## Mdh2 (Malate dehydrogenase, mitochondrial), Drosophila melanogaster

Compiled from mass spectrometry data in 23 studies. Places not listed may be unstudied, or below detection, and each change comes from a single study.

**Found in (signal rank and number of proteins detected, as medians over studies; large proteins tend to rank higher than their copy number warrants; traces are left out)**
- head | rank 34 of 5300 (3 studies, 32 to 51)
- flight muscle | rank 31 of 2200 (1 study)
- whole body | rank 38 of 3100 (3 studies, 20 to 48)
- prepupa | rank 75 of 6900 (1 study)
- embryo | rank 40 of 1600 (1 study)
- testis | rank 110 of 5700 (1 study)
- larva | rank 100 of 5100 (2 studies, 88 to 120)
- midgut | rank 66 of 1400 (3 studies, 29 to 190)
- S2R+ cells | rank 160 of 4200 (1 study)
- S2 cells (Drosophila melanogaster with Cricket paralysis virus) | rank 110 of 1400 (1 study)
- trachea | rank 91 of 700 (1 study)
- S2 cells | rank 130 of 1400 (1 study)
- male accessory gland | rank 220 of 1500 (1 study)
- female reproductive tract | rank 240 of 1700 (1 study)

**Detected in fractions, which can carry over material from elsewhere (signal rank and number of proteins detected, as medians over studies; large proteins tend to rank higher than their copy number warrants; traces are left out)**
- brain, mitochondria | rank 11 of 2000 (1 study)
- L2-4 cells, soluble nuclear extract | rank 140 of 3800 (1 study)
- L2-4 cells, chromatin | rank 220 of 3400 (1 study)
- L2-4 cells, membranes | rank 260 of 3900 (1 study)
- L2-4 cells, cytoplasm | rank 440 of 3300 (1 study)
- S2 cells, lipid droplets | rank 560 of 4100 (1 study)
- L2-4 cells, final pellet | rank 620 of 3300 (1 study)

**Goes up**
- P. entomophila infection (6 h) vs uninfected [dissected guts of adult male Drosophila melanogaster]: 1.7× (n=5)
- P. entomophila infection (16 h) vs uninfected [dissected guts of adult male Drosophila melanogaster]: 1.9× (n=5)
- P. entomophila infection (16 h) vs uninfected [dissected guts of adult female Drosophila melanogaster]: 2.4× (n=5)

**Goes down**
- salm knockdown vs wild type [indirect flight muscles of adult Drosophila melanogaster]: 2.7× (n=2)

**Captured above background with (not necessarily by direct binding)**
- formaldehyde crosslinked vs non-crosslinked [oligo-dT polyA+ RNA pull-downs from Drosophila S2 cells]: 9× (n=3)
- anti-dCoREST pull-down vs IgG control [anti-dCoREST pull-downs from nuclear extracts of Drosophila melanogaster S2 cells]: quantified only in anti-dCoREST (n=4)

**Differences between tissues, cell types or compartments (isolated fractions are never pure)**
- jump muscle vs flight muscle [Drosophila melanogaster]: 8.6× lower (n=2)